# Acid stress at pH 4.5 versus pH 6.5 in the culture filtrate of a Mycobacterium tuberculosis clinical isolate (rows 1–226 of 452)

A Mycobacterium tuberculosis clinical isolate carrying a fluorescent reporter plasmid was grown at pH 4.5, which mimics the acidified phagosome and drives part of the population into a viable but non-replicating state, and was compared with actively replicating cultures at pH 6.5. Proteins in the cell-free spent medium were collected by centrifugation and filtration. The acidic filtrates were neutralized before all filtrates were concentrated and digested on HILIC beads. Culture filtrates contain proteins secreted by dedicated export systems along with proteins released from cells that lyse.

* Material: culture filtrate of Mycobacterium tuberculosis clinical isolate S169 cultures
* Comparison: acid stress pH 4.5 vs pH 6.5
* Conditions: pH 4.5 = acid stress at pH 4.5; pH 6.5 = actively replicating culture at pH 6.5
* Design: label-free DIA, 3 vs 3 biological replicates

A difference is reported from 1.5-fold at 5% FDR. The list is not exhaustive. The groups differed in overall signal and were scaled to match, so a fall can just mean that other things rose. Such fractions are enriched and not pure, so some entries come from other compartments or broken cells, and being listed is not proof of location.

Of 640 proteins tested, 211 were higher and 241 lower in “pH 4.5” than in “pH 6.5”.

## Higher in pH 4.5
* PPE22 Uncharacterized PPE family protein PPE22 [P9WI19]	15-fold
* rpsT Small ribosomal subunit protein bS20 [P9WH41]	15-fold
* Rv0146 Putative S-adenosyl-L-methionine-dependent methyltransferase Rv0146 [P9WFJ3]	7.9-fold
* glnA2 Glutamine synthetase [P9WN37]	7.7-fold
* Rv2557 Uncharacterized protein Rv2557 [P9WLA5]	7.5-fold
* mymT Metallothionein [P9WK09]	7-fold
* Rv3671c Serine protease Rv3671c [P9WHR9]	6.8-fold
* Rv1261c F420H(2)-dependent quinone reductase Rv1261c [P9WP13]	6.8-fold
* gabD1 Succinate-semialdehyde dehydrogenase [NADP(+)] 1 [P9WNX9]	6.7-fold
* lpqD Probable conserved lipoprotein LpqD [O50416]	6.6-fold
* argF Ornithine carbamoyltransferase [P9WIT9]	6.4-fold
* trxA Thioredoxin [P9WG67]	6.2-fold
* sir Sulfite reductase [ferredoxin] [P9WJ03]	5.9-fold
* lppX Putative phthiocerol dimycocerosate transporter LppX [P9WK65]	5.9-fold
* Rv3269 Conserved protein [P96874]	5.8-fold
* vapB10 Putative antitoxin VapB10 [P9WLZ1]	5.7-fold
* dut Deoxyuridine 5'-triphosphate nucleotidohydrolase [P9WNS5]	5.5-fold
* Rv2585c Uncharacterized lipoprotein Rv2585c [P9WL77]	5.4-fold
* clpP1 ATP-dependent Clp protease proteolytic subunit 1 [P9WPC5]	5.4-fold
* Rv2237A Conserved protein [I6XDU8]	5.4-fold
* Rv2536 Probable conserved transmembrane protein [P95017]	5.3-fold
* Rv2966c RNA/DNA methyltransferase Rv2966c [I6XFS7]	5.2-fold
* Rv3678c Conserved protein [I6YGW9]	5.2-fold
* groES Co-chaperonin GroES [P9WPE5]	5.2-fold
* lprF Putative diacylated glycolipid transporter LprF [P9WK47]	4.7-fold
* Rv3788 Uncharacterized protein Rv3788 [P9WKW7]	4.7-fold
* Rv3604c Probable conserved transmembrane protein rich in alanine and arginine and proline [O06278]	4.7-fold
* vapC35 Ribonuclease VapC35 [P9WF67]	4.6-fold
* dppA Probable periplasmic dipeptide-binding lipoprotein DppA [I6X811]	4.6-fold
* mycP3 Mycosin-3 [O53695]	4.6-fold
* pepD Serine protease PepD [O53896]	4.6-fold
* vapB38 Putative antitoxin VapB38 [P9WJ25]	4.6-fold
* Rv0315 Possible beta-1,3-glucanase [O07242]	4.6-fold
* arcA Arginine deiminase [P9WQ05]	4.4-fold
* Rv0426c Possible transmembrane protein [P96272]	4.2-fold
* acn Aconitate hydratase A [O53166]	4.2-fold
* trpC Indole-3-glycerol phosphate synthase [P9WFX7]	4.2-fold
* Rv3198A Putative glutaredoxin Rv3198A [P9WN17]	4.2-fold
* mbcT NAD(+) phosphorylase MbcT [P9WLP9]	4.1-fold
* oppA Oligopeptide-binding protein OppA [P9WGU5]	4.1-fold
* fecB2 Probable periplasmic iron-transport lipoprotein [L7N6B2]	4-fold
* Rv1211 Conserved protein [O05312]	4-fold
* lpqZ Probable lipoprotein LpqZ [O50459]	3.9-fold
* lpdC Dihydrolipoyl dehydrogenase [P9WHH9]	3.9-fold
* lpqL Probable lipoprotein aminopeptidase LpqL [P96264]	3.8-fold
* Rv1893 Uncharacterized protein [O07739]	3.8-fold
* ispE 4-diphosphocytidyl-2-C-methyl-D-erythritol kinase [P9WKG7]	3.8-fold
* dnaN Beta sliding clamp [P9WNU1]	3.8-fold
* Rv2915c Uncharacterized protein Rv2915c [P9WL23]	3.8-fold
* Rv2923c Uncharacterized protein Rv2923c [P9WL19]	3.7-fold
* lpdB Probable oxidoreductase [I6Y4U4]	3.7-fold
* metK S-adenosylmethionine synthase [P9WGV1]	3.7-fold
* pheA Prephenate dehydratase [P9WIC3]	3.7-fold
* pstS1 Phosphate-binding protein PstS 1 [P9WGU1]	3.6-fold
* lppL Probable conserved lipoprotein LppL [O06237]	3.6-fold
* lppZ Probable conserved lipoprotein LppZ [I6Y293]	3.6-fold
* espR Nucleoid-associated protein EspR [P9WJB7]	3.5-fold
* Rv2563 Uncharacterized ABC transporter permease Rv2563 [P9WG15]	3.5-fold
* rpoC DNA-directed RNA polymerase subunit beta' [P9WGY7]	3.5-fold
* purS Phosphoribosylformylglycinamidine synthase subunit PurS [I6Y8S6]	3.4-fold
* lprA Lipoprotein LprA [P9WK55]	3.4-fold
* rraA Putative 4-hydroxy-4-methyl-2-oxoglutarate aldolase [P9WGY3]	3.4-fold
* cpsA Possible conserved protein CpsA [O06347]	3.4-fold
* echA3 Probable enoyl-CoA hydratase EchA3 (Enoyl hydrase) (Unsaturated acyl-CoA hydratase) (Crotonase) [I6Y8B5]	3.4-fold
* Rv1836c Uncharacterized protein Rv1836c [P9WLQ9]	3.4-fold
* fbpB Diacylglycerol acyltransferase/mycolyltransferase Ag85B [P9WQP1]	3.4-fold
* clpP2 ATP-dependent Clp protease proteolytic subunit 2 [P9WPC3]	3.3-fold
* Rv1636 Universal stress protein Rv1636 [P9WFC9]	3.3-fold
* lppY Probable conserved lipoprotein LppY [O53246]	3.3-fold
* fecB Probable FEIII-dicitrate-binding periplasmic lipoprotein FecB [O53291]	3.3-fold
* atsH Conserved protein [P72062]	3.3-fold
* pat Aromatic amino acid aminotransferase [P9WML5]	3.3-fold
* Rv1638A Phage shock protein A (IM30) [L7N673]	3.2-fold
* mycP5 Mycosin-5 [O53945]	3.2-fold
* Rv2623 Universal stress protein Rv2623 [P9WFD7]	3.2-fold
* mmcO Multicopper oxidase MmcO [I6WZK7]	3.2-fold
* Rv2672 Possible secreted protease [P71969]	3.2-fold
* lpqW Probable monoacyl phosphatidylinositol tetramannoside-binding protein LpqW [P9WGU7]	3.2-fold
* lpqB Lipoprotein LpqB [P9WK37]	3.1-fold
* pstS2 Phosphate-binding protein PstS 2 [P9WGT9]	3.1-fold
* gltB Glutamate synthase [NADPH] large chain [P96218]	3.1-fold
* pepA Probable serine protease PepA (Serine proteinase) (MTB32A) [O07175]	3.1-fold
* Rv1314c Corrinoid adenosyltransferase [P9WP99]	3.1-fold
* dapC Probable N-succinyldiaminopimelate aminotransferase DapC [P9WPZ5]	3.1-fold
* ribH 6,7-dimethyl-8-ribityllumazine synthase [P9WHE9]	3-fold
* blaC Beta-lactamase [P9WKD3]	3-fold
* Rv3627c Carboxypeptidase Rv3627c [O06380]	2.9-fold
* sseC2 Uncharacterized protein Rv0814c [P0CG95]	2.9-fold
* Rv0801 Conserved protein [O06633]	2.9-fold
* greA Transcription elongation factor GreA [P9WMT9]	2.9-fold
* rpsQ Small ribosomal subunit protein uS17 [P9WH51]	2.9-fold
* Rv1885c Secreted chorismate mutase [P9WIB9]	2.9-fold
* chp1 SL1278 acyltransferase Chp1 [O07801]	2.9-fold
* vapC11 Ribonuclease VapC11 [P9WFA5]	2.9-fold
* atpF ATP synthase subunit b [P9WPV5]	2.9-fold
* Rv0634A Uncharacterized protein Rv0634A [P9WKS5]	2.8-fold
* Rv3705c Conserved protein [I6XI06]	2.8-fold

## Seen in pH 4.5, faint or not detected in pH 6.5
* Rv1405c Uncharacterized protein Rv1405c [P9WLY7]	3/3 replicates

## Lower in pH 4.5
* PPE60 [Q6MWX1]	63-fold
* PE23 Uncharacterized PE family protein PE23 [P9WIG9]	24-fold
* PE25 PE-PGRS family protein PE25 [I6X486]	23-fold
* glcB Malate synthase G [P9WK17]	20-fold
* PPE41 PPE family protein PPE41 [Q79FE1]	20-fold
* PPE40 Uncharacterized PPE family protein PPE40 [P9WHZ7]	20-fold
* bfr Bacterioferritin BfrA [P9WPQ9]	17-fold
* esxP ESAT-6-like protein EsxP [P9WNI5]	16-fold
* pdxS Pyridoxal 5'-phosphate synthase subunit PdxS [P9WII9]	15-fold
* PPE10 PPE family protein PPE10 [P9WI41]	14-fold
* echA6 Probable enoyl-CoA hydratase EchA6 [P9WNP1]	14-fold
* gltA2 Citrate synthase 1 [P9WPD5]	13-fold
* ideR Iron-dependent repressor IdeR [P9WMH1]	13-fold
* ldtA L,D-transpeptidase 1 [O53638]	13-fold
* eno Enolase [P9WNL1]	13-fold
* esxN ESAT-6-like protein EsxN [P9WNJ3]	12-fold
* mmaA4 Hydroxymycolate synthase MmaA4 [Q79FX8]	11-fold
* fabG4 3-oxoacyl-[acyl-carrier-protein] reductase [NADH] [I6Y778]	10-fold
* clpC1 ATP-dependent Clp protease ATP-binding subunit ClpC1 [P9WPC9]	10-fold
* glyA1 Serine hydroxymethyltransferase 1 [P9WGI9]	9.6-fold
* Rv0519c Acyl-CoA:diacylglycerol acyltransferase [O33364]	9.3-fold
* esxO ESAT-6-like protein EsxO [P9WNI7]	8.9-fold
* serA D-3-phosphoglycerate dehydrogenase [P9WNX3]	8.1-fold
* Rv2251 Possible flavoprotein [L0TBR2]	7.9-fold
* espK ESX-1 secretion-associated protein EspK [P9WJC1]	7.7-fold
* pepQ Probable cytoplasmic peptidase PepQ [I6YDN6]	7.5-fold
* dapB 4-hydroxy-tetrahydrodipicolinate reductase [P9WP23]	7.3-fold
* tuf Elongation factor Tu [P9WNN1]	7.2-fold
* fadE25 Probable acyl-CoA dehydrogenase FadE25 [P9WQG1]	7.1-fold
* dnaK Chaperone protein DnaK [P9WMJ9]	7-fold
* fumC Fumarate hydratase class II [P9WN93]	6.8-fold
* Rv1754c Conserved protein [O06790]	6.8-fold
* Rv3099c Conserved protein [O05777]	6.7-fold
* citA Putative citrate synthase 2 [P9WPD3]	6.6-fold
* rplL Large ribosomal subunit protein bL12 [P9WHE3]	6.6-fold
* fadA Putative acyltransferase Rv0859 [O53871]	6.5-fold
* pafB Protein PafB [P9WIM1]	6.4-fold
* espH ESX-1 secretion-associated protein EspH [O69732]	6.3-fold
* aroC Chorismate synthase [P9WPY1]	6-fold
* pyrH Uridylate kinase [P9WHK5]	5.8-fold
* nrnA Bifunctional oligoribonuclease and PAP phosphatase NrnA [P71615]	5.7-fold
* serC Phosphoserine aminotransferase [P9WQ73]	5.6-fold
* Rv3094c Hydroxylase [O05773]	5.6-fold
* dapA 4-hydroxy-tetrahydrodipicolinate synthase [P9WP25]	5.3-fold
* fadA2 Probable acetyl-CoA acyltransferase FadA2 (3-ketoacyl-CoA thiolase) (Beta-ketothiolase) [O86361]	5.3-fold
* ahcY Adenosylhomocysteinase [P9WGV3]	5.3-fold
* kasB 3-oxoacyl-[acyl-carrier-protein] synthase 2 [P9WQD7]	5.3-fold
* spmT Sphingomyelinase [P9WKQ1]	5.2-fold
* mihF Integration host factor [P71658]	5.1-fold
* Rv2603c Probable transcriptional regulatory protein Rv2603c [P9WGA5]	5.1-fold
* dlaT Dihydrolipoyllysine-residue acetyltransferase component of pyruvate dehydrogenase complex [P9WIS7]	5.1-fold
* leuA 2-isopropylmalate synthase [P9WQB3]	5-fold
* Rv2525c Putative peptidoglycan hydrolase Rv2525c [I6XEI5]	4.9-fold
* prs Ribose-phosphate pyrophosphokinase [P9WKE3]	4.8-fold
* rpsA Small ribosomal subunit protein bS1 [P9WH43]	4.8-fold
* tkt Transketolase [P9WG25]	4.7-fold
* Rv0504c UPF0336 protein Rv0504c [P9WFK3]	4.7-fold
* rplJ Large ribosomal subunit protein uL10 [P9WHE7]	4.7-fold
* adoK Adenosine kinase [P9WID5]	4.6-fold
* Rv1771 L-gulono-1,4-lactone dehydrogenase [P9WIT3]	4.5-fold
* metE 5-methyltetrahydropteroyltriglutamate--homocysteine methyltransferase [P9WK07]	4.5-fold
* rpsB Small ribosomal subunit protein uS2 [P9WH39]	4.5-fold
* Rv2765 Probable alanine rich hydrolase [I6XF92]	4.4-fold
* proA Gamma-glutamyl phosphate reductase [P9WHV1]	4.3-fold
* espC ESX-1 secretion-associated protein EspC [P9WJD7]	4.2-fold
* Rv1362c Uncharacterized protein Rv1362c [P9WM01]	4.2-fold
* sucD Succinate--CoA ligase [ADP-forming] subunit alpha [P9WGC7]	4.1-fold
* echA5 Probable enoyl-CoA hydratase EchA5 (Enoyl hydrase) (Unsaturated acyl-CoA hydratase) (Crotonase) [I6Y4E8]	4.1-fold
* crp CRP-like cAMP-activated global transcriptional regulator [P9WMH3]	4-fold
* atpA ATP synthase subunit alpha [P9WPU7]	4-fold
* htm 2-heptyl-1-hydroxyquinolin-4(1H)-one methyltransferase [P9WKL5]	3.9-fold
* fadD31 Acyl-AMP synthetase [I6Y7V6]	3.9-fold
* Rv2161c Conserved protein [O06216]	3.9-fold
* PE5 PE family immunomodulator PE5 [L7N695]	3.9-fold
* gap Glyceraldehyde-3-phosphate dehydrogenase [P9WN83]	3.9-fold
* fadA4 Probable acetyl-CoA acetyltransferase [P9WG69]	3.7-fold
* Rv3209 Conserved hypothetical threonine and proline rich protein [O05857]	3.7-fold
* sucC Succinate--CoA ligase [ADP-forming] subunit beta [P9WGC5]	3.7-fold
* tsf Elongation factor Ts [P9WNM1]	3.7-fold
* TB16.3 Conserved protein TB16.3 [O53519]	3.7-fold
* atpD ATP synthase subunit beta [P9WPU5]	3.7-fold
* espE ESX-1 secretion-associated protein EspE [P9WJD3]	3.6-fold
* Rv3205c Conserved protein [O05861]	3.6-fold
* Rv0926c 2,4-diaminopentanoate dehydrogenase C-terminal domain-containing protein [I6WZS8]	3.6-fold
* Rv2556c UPF0047 protein Rv2556c [P9WFP9]	3.5-fold
* Rv0484c Uncharacterized oxidoreductase Rv0484c [P9WGR5]	3.5-fold
* sigH ECF RNA polymerase sigma factor SigH [P9WGH9]	3.5-fold
* bfrB Bacterioferritin BfrB [P9WNE5]	3.5-fold
* guaA GMP synthase [glutamine-hydrolyzing] [P9WMS7]	3.5-fold
* ricR Copper-sensing transcriptional repressor RicR [O07434]	3.4-fold
* thiC Phosphomethylpyrimidine synthase [P9WG79]	3.4-fold
* Rv0854 Conserved protein [I6X9Y7]	3.4-fold
* wag31 Cell wall synthesis protein Wag31 [P9WMU1]	3.4-fold
* Rv0831c Conserved protein [O53842]	3.4-fold
* purE N5-carboxyaminoimidazole ribonucleotide mutase [P9WHM1]	3.4-fold
* esxG ESAT-6-like protein EsxG [O53692]	3.3-fold
* lexA LexA repressor [P9WHR7]	3.3-fold

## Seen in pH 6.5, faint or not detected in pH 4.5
* Rv3401 Uncharacterized glycosyl hydrolase Rv3401 [P9WN13]	3/3 replicates
* proC Pyrroline-5-carboxylate reductase [P9WHU7]	3/3 replicates
* hisB Imidazoleglycerol-phosphate dehydratase [P9WML9]	3/3 replicates
* htpG Chaperone protein HtpG [P9WMJ7]	3/3 replicates
* purL Phosphoribosylformylglycinamidine synthase subunit PurL [P9WHL7]	3/3 replicates
* rpoB DNA-directed RNA polymerase subunit beta [P9WGY9]	3/3 replicates
* tesB2 Probable acyl-CoA thioesterase II TesB2 (TEII) [I6X4S7]	3/3 replicates
* menB 1,4-dihydroxy-2-naphthoyl-CoA synthase [P9WNP5]	3/3 replicates
* punA Purine nucleoside phosphorylase [P9WP01]	3/3 replicates
* nadC Nicotinate-nucleotide pyrophosphorylase [carboxylating] [P9WJJ7]	3/3 replicates
* Rv1056 Conserved protein [O53404]	3/3 replicates
* deoA Thymidine phosphorylase [P9WFS1]	3/3 replicates
* pheT Phenylalanine--tRNA ligase beta subunit [P9WFU1]	3/3 replicates
* valS Valine--tRNA ligase [P9WFS9]	3/3 replicates
* Rv0281 Putative S-adenosyl-L-methionine-dependent methyltransferase Rv0281 [P9WFI9]	3/3 replicates
* tig Trigger factor [P9WG55]	3/3 replicates
* vapC1 Ribonuclease VapC1 [P9WFC1]	3/3 replicates
* csm3 CRISPR system Cms endoribonuclease Csm3 [P9WJF9]	3/3 replicates
* Rv3127 Uncharacterized protein Rv3127 [P9WL07]	3/3 replicates
* Rv3813c Conserved protein [O07810]	3/3 replicates
* atpG ATP synthase gamma chain [P9WPU9]	3/3 replicates
* accD4 Biotin-dependent long chain acyl-coenzyme A carboxylase beta4 subunit [O53578]	3/3 replicates
* Rv2228c Bifunctional protein Rv2228c [P9WLH5]	3/3 replicates
* PPE38 Uncharacterized PPE family protein PPE38 [P9WHZ9]	3/3 replicates
* eccA1 ESX-1 secretion system protein EccA1 [P9WPH9]	3/3 replicates
* cysK1 O-acetylserine sulfhydrylase [P9WP55]	3/3 replicates
* Rv2037c Conserved transmembrane protein [L0TB61]	3/3 replicates
* Rv1265 Uncharacterized protein Rv1265 [P9WM49]	3/3 replicates
* bkdC Dihydrolipoyllysine-residue acyltransferase component of branched-chain alpha-ketoacid dehydrogenase complex [O06159]	3/3 replicates
* Rv2927c Uncharacterized protein Rv2927c [P9WL15]	3/3 replicates
* Rv0248c Probable succinate dehydrogenase [iron-sulfur subunit] (Succinic dehydrogenase) [O53670]	3/3 replicates

Several ESX-secreted proteins, among them EsxN, EsxO, EsxP and PPE40, PPE41 and PPE60, are much less abundant in acid-stressed filtrates. Lipoproteins (LppX, LprF, LpqD, DppA), the serine protease Rv3671c (MarP, known to be needed for acid resistance), ClpP1, the metallothionein MymT and the universal stress protein Rv2623 are higher, and Rv1405c was detected only under acid stress. Cytoplasmic enzymes such as enolase, GAPDH and elongation factor Tu fall sharply, which may reflect less cell lysis or leakage into the medium rather than changes in active secretion.